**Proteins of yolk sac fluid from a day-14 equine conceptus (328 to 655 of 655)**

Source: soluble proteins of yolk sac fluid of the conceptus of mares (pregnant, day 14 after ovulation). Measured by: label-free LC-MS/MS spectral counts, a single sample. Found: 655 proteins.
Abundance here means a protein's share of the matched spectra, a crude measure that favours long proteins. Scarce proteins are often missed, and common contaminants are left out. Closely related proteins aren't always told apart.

| Gene name | Name | Share (%) |
| --- | --- | --- |
| LOC102150222 | Ubiquitin conjugating enzyme E2 N | 0.083 |
| K9K2E4 | Adenylate kinase 3 | 0.071 |
| S100A11 | Protein S100 | 0.071 |
| AP2A2 | AP-2 complex subunit alpha | 0.071 |
| NDUFA4 | Cytochrome c oxidase subunit NDUFA4 | 0.071 |
| PCNA | DNA sliding clamp PCNA | 0.071 |
| CISD1 | CDGSH iron sulfur domain 1 | 0.071 |
| A0A3Q2HKL5 | Calmodulin 1 | 0.071 |
| SRSF1 | Serine/arginine-rich splicing factor 1 | 0.071 |
| CRYL1 | Crystallin lambda 1 | 0.071 |
| RPLP2 | Large ribosomal subunit protein P2 | 0.071 |
| PSMA2 | Proteasome subunit alpha type | 0.071 |
| AASS | Alpha-aminoadipic semialdehyde synthase, mitochondrial | 0.071 |
| HEBP1 | Heme-binding protein 1 | 0.071 |
| COPB2 | Coatomer subunit beta' | 0.071 |
| RNH1 | Ribonuclease inhibitor | 0.071 |
| PSMA6 | Proteasome subunit alpha type-6 | 0.071 |
| SET | SET nuclear proto-onco | 0.071 |
| MIF | Macrophage migration inhibitory factor | 0.071 |
| RPL10 | Ribosomal protein L10 | 0.071 |
| RPS20 | Small ribosomal subunit protein uS10 | 0.071 |
| IDH3A | Isocitrate dehydrogenase | 0.071 |
| RPL10A | Ribosomal protein | 0.071 |
| DBI | Acyl-CoA-binding protein | 0.071 |
| NNT | NAD(P) transhydrogenase, mitochondrial | 0.071 |
| HMBS | hydroxymethylbilane synthase | 0.071 |
| DLST | Dihydrolipoyllysine-residue succinyltransferase component of 2-oxoglutarate dehydrogenase complex, mitochondrial | 0.071 |
| YWHAG | Tyrosine 3-monooxygenase/tryptophan 5-monooxygenase activation protein gamma | 0.071 |
| ATP5PB | ATP synthase subunit b | 0.071 |
| FUCA1 | Alpha-L-fucosidase | 0.071 |
| FDPS | Farnesyl pyrophosphate synthase | 0.071 |
| PARK7 | protein deglycase | 0.071 |
| PSMA3 | Proteasome subunit alpha type | 0.071 |
| RPL7A | 60S ribosomal protein L7a | 0.071 |
| LOC100056462 | glutathione transferase | 0.071 |
| TPP1 | Tripeptidyl-peptidase 1 | 0.071 |
| TAGLN2 | Transgelin | 0.071 |
| ILF3 | Interleukin enhancer binding factor 3 | 0.071 |
| EWSR1 | RNA-binding protein EWS | 0.071 |
| COPG1 | Coatomer subunit gamma | 0.071 |
| RPL23A | Large ribosomal subunit protein uL23 | 0.071 |
| STC1 | Stanniocalcin-1 | 0.071 |
| PPP2R1A | Protein phosphatase 2 scaffold subunit Aalpha | 0.071 |
| HYOU1 | Hypoxia up-regulated protein 1 | 0.071 |
| RARS1 | Arginine--tRNA ligase, cytoplasmic | 0.071 |
| SUB1 | Activated RNA polymerase II transcriptional coactivator p15 | 0.071 |
| ERP44 | Endoplasmic reticulum resident protein 44 | 0.071 |
| CKB | Creatine kinase B-type | 0.071 |
| G6PD | Glucose-6-phosphate 1-dehydrogenase | 0.071 |
| ANXA6 | Annexin | 0.059 |
| PDHA1 | Pyruvate dehydrogenase E1 component subunit alpha | 0.059 |
| HACL1 | 2-hydroxyacyl-CoA lyase 1 | 0.059 |
| SDHA | Succinate dehydrogenase [ubiquinone] flavoprotein subunit, mitochondrial | 0.059 |
| CMAS | N-acylneuraminate cytidylyltransferase | 0.059 |
| F6V551 | Alkaline phosphatase | 0.059 |
| FABP1 | Fatty acid-binding protein, liver | 0.059 |
| RACK1 | Small ribosomal subunit protein RACK1 | 0.059 |
| ATP6V1H | V-type proton ATPase subunit H | 0.059 |
| ACADVL | Very long-chain specific acyl-CoA dehydrogenase, mitochondrial | 0.059 |
| LAMP2 | Lysosome-associated membrane glycoprotein 2 | 0.059 |
| F6Z2I7 | Glutathione S-transferase | 0.059 |
| ATP12A | Sodium/potassium-transporting ATPase subunit alpha | 0.059 |
| DSTN | Destrin, actin depolymerizing factor | 0.059 |
| ADH5 | Alcohol dehydrogenase class-3 | 0.059 |
| HNRNPUL2 | Heterogeneous nuclear ribonucleoprotein U-like protein 2 | 0.059 |
| RNASET2 | Ribonuclease T2 | 0.059 |
| RPL13A | Large ribosomal subunit protein uL13 | 0.059 |
| GALNT1 | Polypeptide N-acetylgalactosaminyltransferase | 0.059 |
| K9K3S9 | NADH dehydrogenase [ubiquinone] 1 alpha subcomplex subunit 10, mitochondrial | 0.059 |
| RPL35a | Large ribosomal subunit protein eL33 | 0.059 |
| SNRPD2 | Small nuclear ribonucleoprotein Sm D2 | 0.059 |
| UQCRH | Ubiquinol-cytochrome c reductase hinge protein | 0.059 |
| RPL23 | Large ribosomal subunit protein uL14 | 0.059 |
| RBMX | RNA binding motif protein X-linked | 0.059 |
| CHIT1 | Chitotriosidase-1 | 0.059 |
| Mn-SOD | Superoxide dismutase | 0.059 |
| BAAT | Bile acid-CoA:amino acid N-acyltransferase | 0.059 |
| CREG1 | Cellular repressor of E1A stimulateds 1 | 0.059 |
| F6T1A4 | Large ribosomal subunit protein uL11 | 0.059 |
| RPS10 | Small ribosomal subunit protein eS10 | 0.059 |
| CYC1 | Cytochrome c1, heme protein, mitochondrial | 0.059 |
| RPL27A | Large ribosomal subunit protein uL15 | 0.059 |
| A0A3Q2IAA5 | Cytochrome c oxidase subunit 6C | 0.059 |
| RPS12 | 40S ribosomal protein S12 | 0.059 |
| NAP1L4 | Nucleosome assembly protein 1 like 4 | 0.059 |
| K9KAK3 | 14-3-3 protein eta-like protein | 0.059 |
| ACLY | ATP-citrate synthase | 0.059 |
| GANAB | Neutral alpha-glucosidase AB | 0.059 |
| RPL26 | Ribosomal protein L26 | 0.059 |
| GDI1 | Rab GDP dissociation inhibitor | 0.059 |
| LGMN | Legumain | 0.059 |
| SOD1 | Superoxide dismutase [Cu-Zn] | 0.059 |
| PSMA5 | Proteasome subunit alpha type | 0.059 |
| RPS5 | Small ribosomal subunit protein uS7 | 0.059 |
| F6VIG9 | Adenosylhomocysteinase | 0.059 |
| CAPG | Macrophage-capping protein | 0.059 |
| ESD | S-formylglutathione hydrolase | 0.059 |
| NPC2 | NPC intracellular cholesterol transporter 2 | 0.059 |
| ARPC2 | Arp2/3 complex 34 kDa subunit | 0.059 |
| CSE1L | Exportin-2 | 0.059 |
| SRSF3 | Serine/arginine-rich splicing factor 3 | 0.059 |
| RPS11 | Ribosomal protein S11 | 0.059 |
| PSMC3 | 26S proteasome regulatory subunit 6A | 0.059 |
| HNRNPAB | Heterogeneous nuclear ribonucleoprotein A/B | 0.059 |
| PMM2 | Phosphomannomutase | 0.059 |
| FAH | Fumarylacetoacetase | 0.059 |
| PSME1 | Proteasome activator complex subunit 1 | 0.059 |
| ANXA3 | Annexin | 0.059 |
| CCT2 | T-complex protein 1 subunit beta | 0.059 |
| A0A9R1SQM9 | Glia maturation factor | 0.059 |
| RPL24 | Large ribosomal subunit protein eL24 | 0.047 |
| CYP17A1 | Steroid 17-alpha-hydroxylase/17,20 lyase | 0.047 |
| ATP5PO | ATP synthase peripheral stalk subunit OSCP, mitochondrial | 0.047 |
| CRABP1 | Cellular retinoic acid binding protein 1 | 0.047 |
| SUCLA2 | Succinate--CoA ligase | 0.047 |
| HMGB2 | High mobility group protein B2 | 0.047 |
| HNRNPH2 | Heteroous nuclear ribonucleoprotein H2 | 0.047 |
| A0A9L0RWK4 | NADP-dependent oxidoreductase domain-containing protein | 0.047 |
| GALNT7 | Polypeptide N-acetylgalactosaminyltransferase | 0.047 |
| RPL17 | Large ribosomal subunit protein uL22 | 0.047 |
| TXNDC5 | Thioredoxin domain-containing protein 5 | 0.047 |
| PSMB7 | Proteasome subunit beta | 0.047 |
| HK1 | hexokinase | 0.047 |
| HNRNPDL | Heterogeneous nuclear ribonucleoprotein D-like | 0.047 |
| LOC100063291 | N-acetyllactosaminide beta-1,6-N-acetylglucosaminyl-transferase | 0.047 |
| PA2G4 | Proliferation-associated protein 2G4 | 0.047 |
| HSPH1 | Heat shock protein 105 kDa | 0.047 |
| ACTC1 | Actin alpha cardiac muscle 1 | 0.047 |
| ELOB | Elongin-B | 0.047 |
| ANXA4 | Annexin | 0.047 |
| PACSIN2 | Protein kinase C and casein kinase substrate in neurons 2 | 0.047 |
| XPNPEP1 | Xaa-Pro aminopeptidase 1 | 0.047 |
| K9KAS0 | Eukaryotic translation initiation factor 4C | 0.047 |
| QSOX1 | Sulfhydryl oxidase | 0.047 |
| A0A9L0RDV0 | Ubiquitin conjugating enzyme E2 V1 | 0.047 |
| GOLPH3 | Golgi phosphoprotein 3 | 0.047 |
| TRIM16 | Tripartite motif containing 16 | 0.047 |
| BCAP31 | B-cell receptor-associated protein | 0.047 |
| ILF2 | Interleukin enhancer-binding factor 2 | 0.047 |
| PHGDH | D-3-phosphoglycerate dehydrogenase | 0.047 |
| CLTB | Clathrin light chain | 0.047 |
| RANBP1 | Ran-specific GTPase-activating protein | 0.047 |
| ATP2A2 | Calcium-transporting ATPase | 0.047 |
| F7DEN7 | Canopy FGF signaling regulator 2 | 0.047 |
| PSMB1 | Proteasome subunit beta type-1 | 0.047 |
| TSTD3 | Sulfurtransferase | 0.047 |
| QARS1 | Glutamine--tRNA ligase | 0.047 |
| ARPC3 | Actin-related protein 2/3 complex subunit 3 | 0.047 |
| A0A9L0TDW2 | 40S ribosomal protein S26 | 0.047 |
| MPP1 | 55 kDa erythrocyte membrane protein | 0.047 |
| NDUFS1 | NADH-ubiquinone oxidoreductase 75 kDa subunit, mitochondrial | 0.047 |
| LOC111775633 | Pro-cathepsin H | 0.047 |
| MAPRE1 | Microtubule-associated protein RP/EB family member 1 | 0.047 |
| MYO6 | Unconventional myosin-VI | 0.047 |
| NDUFS3 | NADH dehydrogenase [ubiquinone] iron-sulfur protein 3, mitochondrial | 0.047 |
| CUTA | Protein CutA | 0.047 |
| PPA2 | inorganic diphosphatase | 0.047 |
| DBT | Dihydrolipoamide acetyltransferase component of pyruvate dehydrogenase complex | 0.047 |
| CYP51A1 | Lanosterol 14-alpha demethylase | 0.047 |
| K9KEN6 | NADH dehydrogenase [ubiquinone] 1 alpha subcomplex subunit 5 | 0.047 |
| PSMD7 | 26S proteasome non-ATPase regulatory subunit 7 | 0.047 |
| EPHX2 | Bifunctional epoxide hydrolase 2 | 0.047 |
| SERPINB9 | Serpin B8 | 0.047 |
| LMNB1 | Lamin-B1 | 0.047 |
| EIF4G1 | Eukaryotic translation initiation factor 4 gamma 1 | 0.047 |
| LOC106782960 | Carboxylic ester hydrolase | 0.047 |
| PPID | Peptidyl-prolyl cis-trans isomerase D | 0.047 |
| ACTR3 | Actin related protein 3 | 0.047 |
| STARD5 | StAR related lipid transfer domain containing 5 | 0.047 |
| EIF3B | Eukaryotic translation initiation factor 3 subunit B | 0.047 |
| LIPA | Gastric triacylglycerol lipase | 0.047 |
| RPS24 | 40S ribosomal protein S24 | 0.047 |
| SARS1 | Serine--tRNA ligase, cytoplasmic | 0.047 |
| SEPTIN2 | Septin | 0.047 |
| DDX1 | ATP-dependent RNA helicase | 0.047 |
| OXCT1 | 3-oxoacid CoA-transferase | 0.047 |
| PTGES3 | Prostaglandin E synthase 3 | 0.047 |
| ARF1 | ARF GTPase 1 | 0.047 |
| EPCAM | Epithelial cell adhesion molecule | 0.047 |
| PRKCSH | Glucosidase 2 subunit beta | 0.047 |
| PSMA4 | Proteasome subunit alpha type | 0.047 |
| DDX17 | RNA helicase | 0.047 |
| CAND1 | Cullin associated and neddylation dissociated 1 | 0.047 |
| BASP1 | Brain abundant membrane attached signal protein 1 | 0.047 |
| TPM4 | Tropomyosin alpha-4 chain | 0.047 |
| MACROH2A1 | MacroH2A.1 histone | 0.047 |
| CAPZB | F-actin-capping protein subunit beta | 0.047 |
| ARF4 | ADP-ribosylation factor | 0.047 |
| NPEPPS | Aminopeptidase | 0.047 |
| RPL34 | Large ribosomal subunit protein eL34 | 0.047 |
| GRP78 | 78 kDa glucose-regulated protein | 0.047 |
| MYL12A | Myosin light chain 12A | 0.047 |
| CTNNA1 | Catenin alpha-1 | 0.047 |
| HSPG2 | Basement membrane-specific heparan sulfate proteoglycan core protein | 0.047 |
| CANX | Calnexin | 0.047 |
| EIF2S1 | Eukaryotic translation initiation factor 2 subunit 1 | 0.035 |
| RPS17 | Small ribosomal subunit protein eS17 | 0.035 |
| NDUFV2 | NADH dehydrogenase [ubiquinone] flavoprotein 2, mitochondrial | 0.035 |
| POR | NADPH--cytochrome P450 reductase | 0.035 |
| CD9 | Tetraspanin | 0.035 |
| GDA | Guanine deaminase | 0.035 |
| RPL30 | Large ribosomal subunit protein eL30 | 0.035 |
| OLA1 | Obg-like ATPase 1 | 0.035 |
| VAPB | VAMP associated protein B and C | 0.035 |
| LRPAP1 | LDL receptor related protein associated protein 1 | 0.035 |
| BSG | Basigin | 0.035 |
| ATP6V1D | V-type proton ATPase subunit D | 0.035 |
| TMED10 | Transmembrane p24 trafficking protein 10 | 0.035 |
| ETHE1 | Persulfide dioxygenase ETHE1, mitochondrial | 0.035 |
| P02801 | Metallothionein-1B | 0.035 |
| BZW1 | Basic leucine zipper and W2 domains 1 | 0.035 |
| SUGT1 | SGT1 homolog, MIS12 kinetochore complex assembly cochaperone | 0.035 |
| A0A9L0S6X0 | Large ribosomal subunit protein uL5 | 0.035 |
| GPX4 | Glutathione peroxidase | 0.035 |
| A0A9L0SGR2 | Actin-related protein 2/3 complex subunit | 0.035 |
| DHCR24 | Delta(24)-sterol reductase | 0.035 |
| SKP1 | S-phase kinase-associated protein 1 | 0.035 |
| CALU | Calumenin | 0.035 |
| SUSD2 | Sushi domain containing 2 | 0.035 |
| PFDN6 | Prefoldin subunit 6 | 0.035 |
| GSTA1 | Glutathione S-transferase | 0.035 |
| IPO5 | Importin 5 | 0.035 |
| SAR1B | small monomeric GTPase | 0.035 |
| NDUFS4 | NADH dehydrogenase [ubiquinone] iron-sulfur protein 4, mitochondrial | 0.035 |
| ALDH1A1 | Aldehyde dehydrogenase 1A1 | 0.035 |
| CP | Ceruloplasmin | 0.035 |
| RPL9 | Large ribosomal subunit protein uL6 | 0.035 |
| C11orf54 | Chromosome 7 C11orf54 homolog | 0.035 |
| PSMB3 | Proteasome subunit beta | 0.035 |
| SGTA | Small glutamine-rich tetratricopeptide repeat-containing protein alpha | 0.035 |
| SMC1A | Structural maintenance of chromosomes protein | 0.035 |
| LYPLA1 | Acyl-protein thioesterase 1 | 0.035 |
| PLET1 | Placenta-expressed transcript 1 protein | 0.035 |
| BZW2 | eIF5-mimic protein 1 | 0.035 |
| UQCRQ | Cytochrome b-c1 complex subunit 8 | 0.035 |
| P02800 | Metallothionein-1A | 0.035 |
| SAR1A | small monomeric GTPase | 0.035 |
| UBA52 | Ubiquitin-ribosomal protein eL40 fusion protein | 0.035 |
| K9KCH3 | Citrate synthase | 0.035 |
| A0A9L0RNR2 | Dynein light chain | 0.035 |
| U2AF2 | Splicing factor U2AF subunit | 0.035 |
| MCM3 | DNA replication licensing factor MCM3 | 0.035 |
| GCSH | Glycine cleavage system H protein | 0.035 |
| PHB2 | Prohibitin | 0.035 |
| LMAN1 | Lectin, mannose binding 1 | 0.035 |
| HARS1 | Histidine--tRNA ligase, cytoplasmic | 0.035 |
| SNRPA | U1 small nuclear ribonucleoprotein A | 0.035 |
| RBM39 | RNA-binding protein 39 | 0.035 |
| NDUFS5 | NADH dehydrogenase [ubiquinone] iron-sulfur protein 5 | 0.035 |
| STX7 | Syntaxin-7 | 0.035 |
| APRT | Adenine phosphoribosyltransferase | 0.035 |
| LOC100271875 | Glutathione S-transferase | 0.035 |
| NDUFS7 | NADH dehydrogenase [ubiquinone] iron-sulfur protein 7, mitochondrial | 0.035 |
| SCD | Stearoyl-CoA desaturase | 0.035 |
| K9K3S7 | Chromobox protein-like protein 5-like protein | 0.035 |
| CYP11A1 | Cholesterol side-chain cleavage enzyme, mitochondrial | 0.035 |
| FDX1 | Adrenal ferredoxin | 0.035 |
| DDT | D-dopachrome decarboxylase | 0.035 |
| VTA1 | Vesicle trafficking 1 | 0.035 |
| LARS1 | Leucine--tRNA ligase, cytoplasmic | 0.035 |
| ELOC | Elongin-C | 0.035 |
| MAP2K1 | Dual specificity mitogen-activated protein kinase kinase 1 | 0.035 |
| SMS | Spermine synthase | 0.035 |
| TUBA4A | Tubulin alpha 4a | 0.035 |
| ISYNA1 | Inositol-3-phosphate synthase 1 | 0.035 |
| PRKAR2A | cAMP-dependent protein kinase type II-alpha regulatory subunit | 0.035 |
| NUDC | Nuclear migration protein nudC | 0.035 |
| DARS1 | Aspartate--tRNA ligase, cytoplasmic | 0.035 |
| CRYZ | Quinone oxidoreductase | 0.035 |
| CPOX | Oxygen-dependent coproporphyrinogen-III oxidase, mitochondrial | 0.035 |
| DNASE2 | Deoxyribonuclease-2-alpha | 0.035 |
| AHCYL1 | Adenosylhomocysteinase like 1 | 0.035 |
| SEPTIN9 | Septin 9 | 0.035 |
| LTA4H | Leukotriene A(4) hydrolase | 0.035 |
| ATP6V1B2 | Vacuolar proton pump subunit B | 0.035 |
| RCC2 | Protein RCC2 | 0.035 |
| LOC100051754 | Prothymosin alpha | 0.035 |
| TBCA | Tubulin-specific chaperone A | 0.035 |
| HNRNPL | Heteroous nuclear ribonucleoprotein L | 0.035 |
| PSMA7 | Proteasome 20S subunit alpha 7 | 0.035 |
| DDX39B | Spliceosome RNA helicase DDX39B | 0.035 |
| MATR3 | Matrin-3 | 0.035 |
| RPL29 | 60S ribosomal protein L29 | 0.035 |
| F6Q0Q1 | Large ribosomal subunit protein eL21 | 0.035 |
| RPL8 | Large ribosomal subunit protein uL2 | 0.035 |
| TUBB4A | Tubulin beta chain | 0.035 |
| TTR | Transthyretin | 0.035 |
| LOC100147364 | 2-iminobutanoate/2-iminopropanoate deaminase | 0.035 |
| YBX1 | Y-box binding protein 1 | 0.035 |
| LOC100053249 | glutathione transferase | 0.035 |
| CPQ | Carboxypeptidase Q | 0.035 |
| HINT1 | Histidine triad nucleotide binding protein 1 | 0.035 |
| PGLS | 6-phosphogluconolactonase | 0.035 |
| TWF1 | Twinfilin-1 | 0.035 |
| PSMD2 | 26S proteasome non-ATPase regulatory subunit 2 | 0.035 |
| UAP1L1 | UDP-N-acetylhexosamine pyrophosphorylase-like protein 1 | 0.035 |
| CPNE3 | Copine-3 | 0.035 |
| PSMD6 | 26S proteasome non-ATPase regulatory subunit 6 | 0.035 |
| HSD17B12 | Very-long-chain 3-oxoacyl-CoA reductase | 0.035 |
| SLIRP | SRA stem-loop-interacting RNA-binding protein, mitochondrial | 0.035 |
| AP2M1 | AP-2 complex subunit mu | 0.035 |
| GALE | UDP-glucose 4-epimerase | 0.035 |
| GNB1 | G protein subunit beta 1 | 0.035 |
| HSD17B4 | Peroxisomal multifunctional enzyme type 2 | 0.035 |
| MTPN | Myotrophin | 0.035 |
| MSH6 | DNA mismatch repair protein | 0.035 |
| PGRMC1 | Membrane-associated progesterone receptor component 1 | 0.035 |
| UQCRC2 | Ubiquinol-cytochrome c reductase core protein 2 | 0.035 |
| LOC111772123 | NADH dehydrogenase [ubiquinone] 1 alpha subcomplex subunit 2 | 0.035 |
| ALDOB | Fructose-bisphosphate aldolase | 0.035 |
| RAB6A | RAB6A, member RAS onco family | 0.035 |
| PAICS | Bifunctional phosphoribosylaminoimidazole carboxylase/phosphoribosylaminoimidazole succinocarboxamide synthetase | 0.035 |
| QDPR | Dihydropteridine reductase | 0.035 |
| USP14 | Ubiquitin carboxyl-terminal hydrolase | 0.035 |
| HSPA1B | Heat shock protein family A (Hsp70) member 1B | 0.035 |
| SPTBN1 | Spectrin beta chain | 0.035 |
| TLN1 | Talin 1 | 0.035 |
| SEC31A | Protein transport protein Sec31A | 0.035 |
| MAMDC4 | 14 kDa phosphohistidine phosphatase | 0.035 |
| FUCA2 | Tissue alpha-L-fucosidase | 0.035 |
| H2AC8 | Histone H2B | 0.035 |
| WBP2 | WW domain binding protein 2 | 0.035 |
| KHDRBS1 | KH domain-containing, RNA-binding, signal transduction-associated protein 1 | 0.035 |
| PSMD12 | Proteasome 26S subunit, non-ATPase 12 | 0.035 |
| A0A9L0SAW2 | Aminoacyl tRNA synthetase complex interacting multifunctional protein 1 | 0.035 |
| GMPR | GMP reductase | 0.035 |
| G3BP1 | Ras GTPase-activating protein-binding protein 1 | 0.035 |
| MT-ATP8 | ATP synthase F(0) complex subunit 8 | 0.035 |